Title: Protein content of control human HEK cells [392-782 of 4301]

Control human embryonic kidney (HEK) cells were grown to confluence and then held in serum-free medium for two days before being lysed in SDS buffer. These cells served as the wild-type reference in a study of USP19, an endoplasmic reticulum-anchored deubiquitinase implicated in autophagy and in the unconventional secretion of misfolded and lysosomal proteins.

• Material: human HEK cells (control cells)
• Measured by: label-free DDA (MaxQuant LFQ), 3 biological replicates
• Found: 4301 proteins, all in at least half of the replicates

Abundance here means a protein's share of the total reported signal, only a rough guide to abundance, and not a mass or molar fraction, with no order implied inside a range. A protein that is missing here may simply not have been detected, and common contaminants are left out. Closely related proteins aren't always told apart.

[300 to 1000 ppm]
gene	protein name
ACADM	Medium-chain specific acyl-CoA dehydrogenase, mitochondrial
ACLY	ATP-citrate synthase
ACO2	Aconitate hydratase, mitochondrial
ACP1	Low molecular weight phosphotyrosine protein phosphatase
ADK	Adenosine kinase
ADPRS	ADP-ribosylhydrolase ARH3
ADSL	Adenylosuccinate lyase
AK4	Adenylate kinase 4, mitochondrial
AKR1A1	Aldo-keto reductase family 1 member A1
ALDH7A1	Alpha-aminoadipic semialdehyde dehydrogenase
ALDH9A1	4-trimethylaminobutyraldehyde dehydrogenase
ANXA6	Annexin A6
APEX1	DNA repair nuclease/redox regulator APEX1
API5	Apoptosis inhibitor 5
ARL6IP5	PRA1 family protein 3
ATP2A2	Sarcoplasmic/endoplasmic reticulum calcium ATPase 2
ATP5ME	ATP synthase F(0) complex subunit e, mitochondrial
ATP5MF	ATP synthase F(0) complex subunit f, mitochondrial
ATP5MG	ATP synthase F(0) complex subunit g, mitochondrial
ATP5MK	ATP synthase F(0) complex subunit k, mitochondrial
B2M	Beta-2-microglobulin
BCAP31	B-cell receptor-associated protein 31
BCS1L	Mitochondrial chaperone BCS1
BLMH	Bleomycin hydrolase
BOLA2	BolA-like protein 2
BSG	Basigin
BTF3L4	Transcription factor BTF3 homolog 4
CAD	Multifunctional protein CAD
CALU	Calumenin
CBR1	Carbonyl reductase [NADPH] 1
CBX1	Chromobox protein homolog 1
CBX3	Chromobox protein homolog 3
CDC37	Hsp90 co-chaperone Cdc37
CDK1	Cyclin-dependent kinase 1
CHCHD2/CHCHD2P9	Coiled-coil-helix-coiled-coil-helix domain-containing protein 2
CHCHD3	MICOS complex subunit MIC19
CISD1	CDGSH iron-sulfur domain-containing protein 1
CLIC1	Chloride intracellular channel protein 1
CLPTM1L	Lipid scramblase CLPTM1L
CMPK1	UMP-CMP kinase
COX17	Cytochrome c oxidase copper chaperone
COX5B	Cytochrome c oxidase subunit 5B, mitochondrial
COX6B1	Cytochrome c oxidase subunit 6B1
COX6C	Cytochrome c oxidase subunit 6C
COX7A2	Cytochrome c oxidase subunit 7A2, mitochondrial
CPNE1	Copine-1
CPNE3	Copine-3
CPOX	Oxygen-dependent coproporphyrinogen-III oxidase, mitochondrial
CPSF6	Cleavage and polyadenylation specificity factor subunit 6
CRABP2	Cellular retinoic acid-binding protein 2
CRYZL1	Quinone oxidoreductase-like protein 1
CYB5R3	NADH-cytochrome b5 reductase 3
CYC1	Cytochrome c1, heme protein, mitochondrial
CYP51A1	Lanosterol 14-alpha demethylase
DARS1	Aspartate--tRNA ligase, cytoplasmic
DARS2	Aspartate--tRNA ligase, mitochondrial
DAZAP1	DAZ-associated protein 1
DDT/DDTL	D-dopachrome decarboxylase
DDX1	ATP-dependent RNA helicase DDX1
DDX39A	ATP-dependent RNA helicase DDX39A
DDX3X/DDX3Y	ATP-dependent RNA helicase DDX3X
DDX5	Probable ATP-dependent RNA helicase DDX5
DHX15	ATP-dependent RNA helicase DHX15
DHX9	ATP-dependent RNA helicase A
DLAT	Dihydrolipoyllysine-residue acetyltransferase component of pyruvate dehydrogenase complex, mitochondrial
DUT	Deoxyuridine 5'-triphosphate nucleotidohydrolase, mitochondrial
DYNC1H1	Cytoplasmic dynein 1 heavy chain 1
EBP	3-beta-hydroxysteroid-Delta(8),Delta(7)-isomerase
ECI1	Enoyl-CoA delta isomerase 1, mitochondrial
EDF1	Endothelial differentiation-related factor 1
EFTUD2	116 kDa U5 small nuclear ribonucleoprotein component
EIF1	Eukaryotic translation initiation factor 1
EIF2S3/EIF2S3B	Eukaryotic translation initiation factor 2 subunit 3
EIF3A	Eukaryotic translation initiation factor 3 subunit A
EIF3B	Eukaryotic translation initiation factor 3 subunit B
EIF3D	Eukaryotic translation initiation factor 3 subunit D
EIF3F	Eukaryotic translation initiation factor 3 subunit F
EIF3G	Eukaryotic translation initiation factor 3 subunit G
EIF3H	Eukaryotic translation initiation factor 3 subunit H
EIF3K	Eukaryotic translation initiation factor 3 subunit K
EIF3M	Eukaryotic translation initiation factor 3 subunit M
EIF4A2	Eukaryotic initiation factor 4A-II
EIF4A3	Eukaryotic initiation factor 4A-III
EIF4B	Eukaryotic translation initiation factor 4B
EIF4G1	Eukaryotic translation initiation factor 4 gamma 1
EIF5	Eukaryotic translation initiation factor 5
ENSA	Alpha-endosulfine
EPB41	Protein 4.1
EPRS1	Bifunctional glutamate/proline--tRNA ligase
ERO1A	ERO1-like protein alpha
ERP29	Endoplasmic reticulum resident protein 29
ERP44	Endoplasmic reticulum resident protein 44
ETFB	Electron transfer flavoprotein subunit beta
FBL	rRNA 2'-O-methyltransferase fibrillarin
FDPS	Farnesyl pyrophosphate synthase
FEN1	Flap endonuclease 1
FHL1	Four and a half LIM domains protein 1
FKBP1A	Peptidyl-prolyl cis-trans isomerase FKBP1A
FKBP3	Peptidyl-prolyl cis-trans isomerase FKBP3
G3BP1	Ras GTPase-activating protein-binding protein 1
GGH	Gamma-glutamyl hydrolase
GLUD1/GLUD2	Glutamate dehydrogenase 1, mitochondrial
GMPS	GMP synthase [glutamine-hydrolyzing]
GNAI3	Guanine nucleotide-binding protein G(i) subunit alpha-3
GNB1	Guanine nucleotide-binding protein G(I)/G(S)/G(T) subunit beta-1
GNB2	Guanine nucleotide-binding protein G(I)/G(S)/G(T) subunit beta-2
GNL3	Guanine nucleotide-binding protein-like 3
GRSF1	G-rich sequence factor 1
GSR	Glutathione reductase, mitochondrial
GTF2I	General transcription factor II-I
H3C15	Histone H3.2
HADHB	Trifunctional enzyme subunit beta, mitochondrial
HAT1	Histone acetyltransferase type B catalytic subunit
HDAC1	Histone deacetylase 1
HDHD5	Haloacid dehalogenase-like hydrolase domain-containing 5
HINT2	Adenosine 5'-monophosphoramidase HINT2
HM13	Signal peptide peptidase
HNRNPA0	Heterogeneous nuclear ribonucleoprotein A0
HNRNPR	Heterogeneous nuclear ribonucleoprotein R
HPRT1	Hypoxanthine-guanine phosphoribosyltransferase
HSD17B4	Peroxisomal multifunctional enzyme type 2
HSDL2	Hydroxysteroid dehydrogenase-like protein 2
HSPH1	Heat shock protein 105 kDa
IARS2	Isoleucine--tRNA ligase, mitochondrial
IDH2	Isocitrate dehydrogenase [NADP], mitochondrial
IDH3A	Isocitrate dehydrogenase [NAD] subunit alpha, mitochondrial
ILF3	Interleukin enhancer-binding factor 3
IMMT	MICOS complex subunit MIC60
IPO5	Importin-5
IPO7	Importin-7
JPT1	Jupiter microtubule associated homolog 1
KCTD12	BTB/POZ domain-containing protein KCTD12
KIF20B	Kinesin-like protein KIF20B
LAMP2	Lysosome-associated membrane glycoprotein 2
LETM1	Mitochondrial proton/calcium exchanger protein
LGALS3BP	Galectin-3-binding protein
LMAN1	Protein ERGIC-53
LONP1	Lon protease homolog, mitochondrial
LPCAT1	Lysophosphatidylcholine acyltransferase 1
LTA4H	Leukotriene A-4 hydrolase
MAGOHB	Protein mago nashi homolog 2
MANF	Mesencephalic astrocyte-derived neurotrophic factor
MAPRE1	Microtubule-associated protein RP/EB family member 1
MARCKSL1	MARCKS-related protein
MAT2A	S-adenosylmethionine synthase isoform type-2
MBLAC2	Acyl-coenzyme A thioesterase MBLAC2
MCM2	DNA replication licensing factor MCM2
MCM3	DNA replication licensing factor MCM3
MCM4	DNA replication licensing factor MCM4
MCM5	DNA replication licensing factor MCM5
MCM6	DNA replication licensing factor MCM6
MCM7	DNA replication licensing factor MCM7
MEPCE	7SK snRNA methylphosphate capping enzyme
MIX23	Protein MIX23
MSN	Moesin
MT-ATP6	ATP synthase F(0) complex subunit a
MT-CO2	Cytochrome c oxidase subunit 2
MTPN	Myotrophin
MYBBP1A	Myb-binding protein 1A
MYDGF	Myeloid-derived growth factor
NANS	N-acetylneuraminate-9-phosphate synthase
NCLN	BOS complex subunit NCLN
NDUFA4	Cytochrome c oxidase subunit NDUFA4
NDUFAB1	Acyl carrier protein, mitochondrial
NDUFB10	NADH dehydrogenase [ubiquinone] 1 beta subcomplex subunit 10
NPEPPS	Puromycin-sensitive aminopeptidase
NPM3	Nucleoplasmin-3
NUDC	Nuclear migration protein nudC
NUDT5	ADP-sugar pyrophosphatase
NUTF2	Nuclear transport factor 2
OSTC	Oligosaccharyltransferase complex subunit OSTC
OTUB1	Ubiquitin thioesterase OTUB1
P3H1	Prolyl 3-hydroxylase 1
PABPC4	Polyadenylate-binding protein 4
PAFAH1B3	Platelet-activating factor acetylhydrolase IB subunit alpha1
PCYOX1	Prenylcysteine oxidase 1
PDCD5	Programmed cell death protein 5
PDIA4	Protein disulfide-isomerase A4
PFN2	Profilin-2
PITRM1	Presequence protease, mitochondrial
PMPCA	Mitochondrial-processing peptidase subunit alpha
PNP	Purine nucleoside phosphorylase
PPIH	Peptidyl-prolyl cis-trans isomerase H
PPM1G	Protein phosphatase 1G
PPP1R14B	Protein phosphatase 1 regulatory subunit 14B
PPT1	Palmitoyl-protein thioesterase 1
PRDX5	Peroxiredoxin-5, mitochondrial
PRKDC	DNA-dependent protein kinase catalytic subunit
PRMT1	Protein arginine N-methyltransferase 1
PRPF8	Pre-mRNA-processing-splicing factor 8
PSAP	Prosaposin
PSMA1	Proteasome subunit alpha type-1
PSMA2	Proteasome subunit alpha type-2
PSMA3	Proteasome subunit alpha type-3
PSMA4	Proteasome subunit alpha type-4
PSMB1	Proteasome subunit beta type-1
PSMB2	Proteasome subunit beta type-2
PSMB3	Proteasome subunit beta type-3
PSMB4	Proteasome subunit beta type-4
PSMB5	Proteasome subunit beta type-5
PSMC3	26S proteasome regulatory subunit 6A
PSMC4	26S proteasome regulatory subunit 6B
PSMC6	26S proteasome regulatory subunit 10B
PSMD13	26S proteasome non-ATPase regulatory subunit 13
PSMD2	26S proteasome non-ATPase regulatory subunit 2
PSMD3	26S proteasome non-ATPase regulatory subunit 3
PSMD4	26S proteasome non-ATPase regulatory subunit 4
PYCR2	Pyrroline-5-carboxylate reductase 2
RAB10	Ras-related protein Rab-10
RAB6A	Ras-related protein Rab-6A
RAB7A	Ras-related protein Rab-7a
RAC1	Ras-related C3 botulinum toxin substrate 1
RAD23B	UV excision repair protein RAD23 homolog B
RARS1	Arginine--tRNA ligase, cytoplasmic
RBM3	RNA-binding protein 3
RBM8A	RNA-binding protein 8A
RBMX	RNA-binding motif protein, X chromosome
RCC1	Regulator of chromosome condensation
RCC2	Protein RCC2
RCN2	Reticulocalbin-2
RDH14	Retinol dehydrogenase 14
RPA3	Replication protein A 14 kDa subunit
RPL22L1	Ribosomal protein eL22-like
RPL35A	Large ribosomal subunit protein eL33
RPRD1B	Regulation of nuclear pre-mRNA domain-containing protein 1B
RPS27	Small ribosomal subunit protein eS27
RPS27L	Ribosomal protein eS27-like
RSL1D1	Ribosomal L1 domain-containing protein 1
RTCB	RNA-splicing ligase RtcB homolog
RTN3	Reticulon-3
RTN4	Reticulon-4
RTRAF	RNA transcription, translation and transport factor protein
RUVBL1	RuvB-like 1
RUVBL2	RuvB-like 2
SAR1A	Small COPII coat GTPase SAR1A
SARNP	SAP domain-containing ribonucleoprotein
SARS1	Serine--tRNA ligase, cytoplasmic
SCO1	Protein SCO1 homolog, mitochondrial
SEC61A1	Protein transport protein Sec61 subunit alpha isoform 1
SEPTIN2	Septin-2
SEPTIN7	Septin-7
SERPINH1	Serpin H1
SF1	Splicing factor 1
SF3A1	Splicing factor 3A subunit 1
SF3A2	Splicing factor 3A subunit 2
SF3A3	Splicing factor 3A subunit 3
SF3B1	Splicing factor 3B subunit 1
SF3B2	Splicing factor 3B subunit 2
SF3B3	Splicing factor 3B subunit 3
SF3B4	Splicing factor 3B subunit 4
SKP1	S-phase kinase-associated protein 1
SLC16A1	Monocarboxylate transporter 1
SLC1A5	Neutral amino acid transporter B(0)
SLC25A6	ADP/ATP translocase 3
SLC3A2	Amino acid transporter heavy chain SLC3A2
SND1	Staphylococcal nuclease domain-containing protein 1
SNRNP200	U5 small nuclear ribonucleoprotein 200 kDa helicase
SNRNP70	U1 small nuclear ribonucleoprotein 70 kDa
SNRPA	U1 small nuclear ribonucleoprotein A
SNRPB/SNRPN	Small nuclear ribonucleoprotein-associated proteins B and B'
SNRPD2	Small nuclear ribonucleoprotein Sm D2
SOD2	Superoxide dismutase [Mn], mitochondrial
SORD	Sorbitol dehydrogenase
SPTAN1	Spectrin alpha chain, non-erythrocytic 1
SRI	Sorcin
SRSF1	Serine/arginine-rich splicing factor 1
SRSF7	Serine/arginine-rich splicing factor 7
SSR4	Translocon-associated protein subunit delta
STMN1	Stathmin
STOML2	Stomatin-like protein 2, mitochondrial
STRAP	Serine-threonine kinase receptor-associated protein
STT3A	Dolichyl-diphosphooligosaccharide--protein glycosyltransferase subunit STT3A
SUB1	Activated RNA polymerase II transcriptional coactivator p15
SUGT1	Protein SGT1 homolog
SUMO1	Small ubiquitin-related modifier 1
SURF4	Surfeit locus protein 4
SYNCRIP	Heterogeneous nuclear ribonucleoprotein Q
TALDO1	Transaldolase
TBL3	Transducin beta-like protein 3
TCOF1	Treacle protein
TECR	Very-long-chain enoyl-CoA reductase
TIMM44	Mitochondrial import inner membrane translocase subunit TIM44
TMCO1	Calcium load-activated calcium channel
TMED10	Transmembrane emp24 domain-containing protein 10
TMEM109	Voltage-gated monoatomic cation channel TMEM109
TMEM33	Transmembrane protein 33
TNPO1	Transportin-1
TOMM22	Mitochondrial import receptor subunit TOM22 homolog
TOMM40	Mitochondrial import receptor subunit TOM40 homolog
TPD52L2	Tumor protein D54
TPM3/TPM1	Tropomyosin alpha-3 chain
TRRAP	Transformation/transcription domain-associated protein
TTLL12	Tubulin--tyrosine ligase-like protein 12
TXNDC12	Thioredoxin domain-containing protein 12
TXNDC5	Thioredoxin domain-containing protein 5
U2AF2	Splicing factor U2AF 65 kDa subunit
UBA2	SUMO-activating enzyme subunit 2
UBE2L3	Ubiquitin-conjugating enzyme E2 L3
UBE2M	NEDD8-conjugating enzyme Ubc12
UBQLN1	Ubiquilin-1
UQCRC1	Cytochrome b-c1 complex subunit 1, mitochondrial
UQCRFS1/UQCRFS1P1	Cytochrome b-c1 complex subunit Rieske, mitochondrial
UQCRH	Cytochrome b-c1 complex subunit 6, mitochondrial
UROD	Uroporphyrinogen decarboxylase
WARS1	Tryptophan--tRNA ligase, cytoplasmic
XPO1	Exportin-1
XPO7	Exportin-7
YBX1	Y-box-binding protein 1
YWHAH	14-3-3 protein eta

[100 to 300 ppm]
gene name	name
ABHD10	Palmitoyl-protein thioesterase ABHD10, mitochondrial
ACAT2	Acetyl-CoA acetyltransferase, cytosolic
ANXA7	Annexin A7
APMAP	Adipocyte plasma membrane-associated protein
ATAD3A	ATPase family AAA domain-containing protein 3A
ATP6V1B2	V-type proton ATPase subunit B, brain isoform
BUB3	Mitotic checkpoint protein BUB3
CCDC47	PAT complex subunit CCDC47
CDC42	Cell division control protein 42 homolog
CDKN2A	Cyclin-dependent kinase inhibitor 2A
CHORDC1	Cysteine and histidine-rich domain-containing protein 1
CLNS1A	Methylosome subunit pICln
COPG1	Coatomer subunit gamma-1
CRYZ	Quinone oxidoreductase
CTSD	Cathepsin D
DCTPP1	dCTP pyrophosphatase 1
DEK	Protein DEK
DIS3	Exosome complex exonuclease RRP44
DNPH1	5-hydroxymethyl-dUMP N-hydrolase
EIF2S1	Eukaryotic translation initiation factor 2 subunit 1
EIF3J	Eukaryotic translation initiation factor 3 subunit J
EIF3L	Eukaryotic translation initiation factor 3 subunit L
EIF6	Eukaryotic translation initiation factor 6
ESD	S-formylglutathione hydrolase
EWSR1	RNA-binding protein EWS
FAF2	FAS-associated factor 2
FH	Fumarate hydratase, mitochondrial
GLOD4	Glyoxalase domain-containing protein 4
GPD2	Glycerol-3-phosphate dehydrogenase, mitochondrial
GRHPR	Glyoxylate reductase/hydroxypyruvate reductase
GSTO1	Glutathione S-transferase omega-1
HMGB3	High mobility group protein B3
HMGN5	High mobility group nucleosome-binding domain-containing protein 5
HNRNPDL	Heterogeneous nuclear ribonucleoprotein D-like
HNRNPUL1	Heterogeneous nuclear ribonucleoprotein U-like protein 1
HUWE1	E3 ubiquitin-protein ligase HUWE1
HYOU1	Hypoxia up-regulated protein 1
IARS1	Isoleucine--tRNA ligase, cytoplasmic
IDH3B	Isocitrate dehydrogenase [NAD] subunit beta, mitochondrial
IGF2BP3	Insulin-like growth factor 2 mRNA-binding protein 3
KPNA6	Importin subunit alpha-7
LARS1	Leucine--tRNA ligase, cytoplasmic
LYPLA1	Acyl-protein thioesterase 1
ME2	NAD-dependent malic enzyme, mitochondrial
MPI	Mannose-6-phosphate isomerase
MTAP	S-methyl-5'-thioadenosine phosphorylase
NARS1	Asparagine--tRNA ligase, cytoplasmic
NAXE	NAD(P)H-hydrate epimerase
NCAPH2	Condensin-2 complex subunit H2
NDUFA13	NADH dehydrogenase [ubiquinone] 1 alpha subcomplex subunit 13
NDUFA8	NADH dehydrogenase [ubiquinone] 1 alpha subcomplex subunit 8
NDUFS3	NADH dehydrogenase [ubiquinone] iron-sulfur protein 3, mitochondrial
NIPSNAP2	Protein NipSnap homolog 2
NNT	NAD(P) transhydrogenase, mitochondrial
NUMA1	Nuclear mitotic apparatus protein 1
PEF1	Peflin
PFDN2	Prefoldin subunit 2
PGM2	Phosphopentomutase
PGRMC2	Membrane-associated progesterone receptor component 2
PIN4	Peptidyl-prolyl cis-trans isomerase NIMA-interacting 4
PPP1CC	Serine/threonine-protein phosphatase PP1-gamma catalytic subunit
PPP2CA	Serine/threonine-protein phosphatase 2A catalytic subunit alpha isoform
PRKAR2A	cAMP-dependent protein kinase type II-alpha regulatory subunit
PSMB7	Proteasome subunit beta type-7
PSMC1	26S proteasome regulatory subunit 4
PSMD7	26S proteasome non-ATPase regulatory subunit 7
PSME3	Proteasome activator complex subunit 3
ROCK1	Rho-associated protein kinase 1
RPS29	Small ribosomal subunit protein uS14
SAE1	SUMO-activating enzyme subunit 1
SDHB	Succinate dehydrogenase [ubiquinone] iron-sulfur subunit, mitochondrial
SLC25A13	Electrogenic aspartate/glutamate antiporter SLC25A13, mitochondrial
SNRPA1	U2 small nuclear ribonucleoprotein A'
SPCS2	Signal peptidase complex subunit 2
SUCLG1	Succinate--CoA ligase [ADP/GDP-forming] subunit alpha, mitochondrial
TARS1	Threonine--tRNA ligase 1, cytoplasmic
TATDN1	Deoxyribonuclease TATDN1
TMED2	Transmembrane emp24 domain-containing protein 2
TPR	Nucleoprotein TPR
TTN	Titin
UBE2D3/UBE2D2	Ubiquitin-conjugating enzyme E2 D3
UBE2V1	Ubiquitin-conjugating enzyme E2 variant 1